# Metabolites in culture medium of unstretched mouse HL-1 atrial cardiomyocytes with MuRF1 knockdown

Mouse HL-1 atrial cardiomyocytes on coated silicone membranes were transduced with an adenovirus expressing an shRNA against MuRF1 (TRIM63). MuRF1 is a muscle-specific E3 ubiquitin ligase that tags sarcomeric and metabolic proteins for degradation. The cells were kept unstretched in serum-free DMEM, and the spent medium was profiled by untargeted GC-MS.

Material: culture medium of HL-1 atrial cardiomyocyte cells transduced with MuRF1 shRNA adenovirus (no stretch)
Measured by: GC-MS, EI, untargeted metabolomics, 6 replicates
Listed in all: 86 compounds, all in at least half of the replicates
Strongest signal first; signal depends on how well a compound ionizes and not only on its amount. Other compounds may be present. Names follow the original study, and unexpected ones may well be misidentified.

| compound | found in |
| --- | --- |
| Gluconolactone | 6/6 |
| Hexose | 6/6 |
| Lactic acid | 6/6 |
| Glycine | 6/6 |
| Lysine | 6/6 |
| Threonine | 6/6 |
| Tyrosine | 6/6 |
| Serine | 6/6 |
| Stearic acid | 6/6 |
| Glycerol | 6/6 |
| myo-Inositol | 6/6 |
| Phenylalanine | 6/6 |
| Leucine | 6/6 |
| Isoleucine | 6/6 |
| Valine | 6/6 |
| Fructose | 6/6 |
| Glutamic acid | 6/6 |
| Glutamine | 6/6 |
| 2-Oxoisocaproic acid or 3-Methyl-2-oxovaleric acid | 6/6 |
| Methionine | 6/6 |
| Tryptophan | 6/6 |
| Pyruvic acid | 6/6 |
| Alanine | 6/6 |
| Pantothenic acid | 6/6 |
| Aminomalonic acid | 6/6 |
| Succinic acid | 6/6 |
| Urea | 6/6 |
| Aldopentose | 6/6 |
| Disaccharide | 6/6 |
| Benzoic acid | 6/6 |
| Phosphoric acid | 6/6 |
| Citric acid or Isocitric acid | 6/6 |
| N-Methylglutamic acid | 6/6 |
| Malic acid | 6/6 |
| 2-Ketoisovaleric acid | 6/6 |
| Isomaltose or Disaccharide | 6/6 |
| Threitol or Erythritol | 6/6 |
| Ornithine | 6/6 |
| Nicotinamide | 6/6 |
| Proline | 6/6 |
| 2-Isopropylmalic acid | 5/6 |
| Cholesterol | 6/6 |
| 2-Oxoglutaric acid | 5/6 |
| Heptadecanoic acid or Octadecanol | 6/6 |
| 5-Hydroxymethylfurfural | 6/6 |
| Erythronic acid | 6/6 |
| Glyceric acid | 6/6 |
| Lactose or Disaccharide | 6/6 |
| Arachidic acid | 6/6 |
| Trisaccharide | 6/6 |
| Threonic acid | 6/6 |
| 1,2-Propanediol | 6/6 |
| 2-Hydroxyglutaric acid | 6/6 |
| Fumaric acid | 6/6 |
| Gluconic acid or Sugar acid | 6/6 |
| Pentitol | 6/6 |
| Dihydroxyacetone | 6/6 |
| Aspartic acid | 6/6 |
| Ethanolamine | 5/6 |
| Glycolic acid | 4/6 |
| Citrulline | 6/6 |
| Hydroxyproline | 6/6 |
| Sucrose or Disaccharide | 6/6 |
| Pentonic acid | 5/6 |
| Hydroquinone | 6/6 |
| beta-Alanine | 6/6 |
| Vanillic acid | 5/6 |
| Nonanoic acid | 6/6 |
| Phenylpyruvic acid | 6/6 |
| Threose or Erythrose | 6/6 |
| Uracil | 6/6 |
| Glycerol 1-phosphate | 4/6 |
| 4-Methyl-5-thiazoleethanol | 5/6 |
| Guanine | 3/6 |
| Putrescine | 6/6 |
| Gamma-Hydroxybutyric acid or Ethylmalonic acid | 6/6 |
| Indole-3-lactic acid | 6/6 |
| Decanoic acid | 6/6 |
| N1-Methyltryptamine | 5/6 |
| Tartaric acid | 4/6 |
| 2-Hydroxy-3-methylvaleric acid | 4/6 |
| 4-Hydroxypyridine | 6/6 |
| Dihydrouracil | 5/6 |
| 4-Hydroxyphenylacetic acid | 5/6 |
| Spermidine | 3/6 |
| Docosanoic acid | 3/6 |

Sugars and lactic acid dominate, followed by the essential and non-essential amino acids supplied by DMEM. Because this is spent medium, the levels combine what the medium contained with cellular uptake and release.